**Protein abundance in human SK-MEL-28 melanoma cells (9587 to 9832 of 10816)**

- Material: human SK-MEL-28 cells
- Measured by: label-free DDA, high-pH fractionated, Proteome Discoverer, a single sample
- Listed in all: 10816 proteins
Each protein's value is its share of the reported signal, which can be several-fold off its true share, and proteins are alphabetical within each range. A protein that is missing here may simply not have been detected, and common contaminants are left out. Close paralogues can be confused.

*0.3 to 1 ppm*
- AASDH
- ABHD15
- ACOX2
- ACTA1
- ADAMTSL4
- ADGRL1
- ADIPOR1
- ALPK1
- ANKRD20A3P
- ANKRD33B
- ANKS6
- ANXA8
- ANXA9
- APOL6
- ARAP2
- ARHGEF4
- ARL5A
- ASB13
- ASB8
- ASIC1
- ASPHD2
- ASXL3
- ATG4D
- ATXN7L1
- B4GALT2
- BACH2
- BEND7
- BICDL1
- BICDL2
- BMP7
- BRWD3
- BTBD7
- BTG1
- C1orf159
- C1QL1
- C1RL
- C6orf136
- CACNB3
- CAPN8
- CASTOR2
- CCDC152
- CCDC167
- CCDC66
- CCNE1
- CD70
- CDKN1B
- CEACAM6
- CENPM
- CEP85L
- CERS4
- CHMP4C
- CIBAR1
- CLIC3
- CLN8
- CNKSR3
- COA5
- COL15A1
- CR2
- CREB3L1
- CT55
- DACH1
- DCAF8L2
- DEAF1
- DTWD1
- DYNLT2B
- EBF2
- EDIL3
- EFNB2
- EHF
- ELAVL2
- ELFN2
- ELL3
- EMILIN1
- ETNK2
- FAM53C
- FAN1
- FAT4
- FAXC
- FGF2
- FHAD1
- FKTN
- FOXN2
- FOXN3
- FXYD6
- GABPB2
- GANC
- GCH1
- HBEGF
- HMBOX1
- HNF1B
- HSP90AA2P
- HSPA6
- HYKK
- INTS6L
- IRF5
- IRF7
- JMJD7
- KDELR1
- KIAA1328
- KLF10
- KLF12
- KLF6
- LACC1
- LEPROTL1
- LIAT1
- LMF1
- LRG1
- LRIG3
- LRRC28
- LTBP4
- MAB21L4
- MAP3K8
- MARVELD3
- MEGF10
- MEX3B
- MINDY4
- MIPOL1
- MKX
- MPZL2
- MTMR11
- MYH13
- MYNN
- NAA11
- NATD1
- NDRG4
- NGEF
- NPPB
- NR2F1
- NRIP3
- NTS
- NUDT6
- OGG1
- ORM1
- OTULINL
- PALB2
- PALM3
- PAPPA
- PAQR7
- PAQR9
- PARP8
- PARPBP
- PCDHB5
- PCGF5
- PHF13
- PHKG1
- PHOSPHO2
- PITX1
- PKD1
- PLA2G2A
- PLEKHG4B
- POC1B
- PPP1R3B
- PPP1R3E
- PROSER2
- PTK6
- RAB11FIP3
- RBM48
- RBP7
- RERG
- REX1BD
- RINL
- RNF24
- RRAGD
- RTN4R
- SDK2
- SEC16B
- SEMA4B
- SEMA4G
- SETDB2
- SGSM1
- SH3GL3
- SH3TC2
- SHISA4
- SLAIN1
- SLC12A8
- SLC22A23
- SLC26A11
- SLC29A3
- SLC34A2
- SLC35C1
- SLC7A7
- SLCO4A1
- SMOX
- SPIN3
- SPIN4
- SPOPL
- SSBP3
- STC1
- STC2
- STEAP1
- STON1
- STOX1
- SUGCT
- SUSD1
- TBX1
- TCEAL8
- TCEAL9
- TENM2
- TET2
- THAP1
- THBS4
- THSD4
- TIGD5
- TMEM128
- TMEM19
- TP53INP2
- TRIM23
- TRIM34
- TRO
- TSPAN1
- TTC39B
- TTC9
- UBALD1
- UMAD1
- UNC5A
- USH1C
- VCAM1
- WASH2P
- WNT7B
- ZBTB12
- ZBTB39
- ZDBF2
- ZFP14
- ZFP90
- ZNF133
- ZNF169
- ZNF213
- ZNF227
- ZNF264
- ZNF286A
- ZNF329
- ZNF397
- ZNF490
- ZNF513
- ZNF521
- ZNF563
- ZNF613
- ZNF627
- ZNF692
- ZNF707
- ZNF750
- ZNF780A
- ZNF791
- ZNF888
- ZNG1C
- ZUP1